== ARHGEF10L – DH domain-containing protein, Gallus gallus ==

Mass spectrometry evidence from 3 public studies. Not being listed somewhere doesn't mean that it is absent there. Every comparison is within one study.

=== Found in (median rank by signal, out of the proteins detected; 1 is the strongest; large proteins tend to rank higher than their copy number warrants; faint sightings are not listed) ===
- midbrain — #3500 of 5800 (1 study)
- brain — #4400 of 6300 (1 study)

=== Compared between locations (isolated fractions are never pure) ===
- migrasomes (trypsin) vs cell body [Gallus gallus embryo cells]: 6.7x higher (n=2)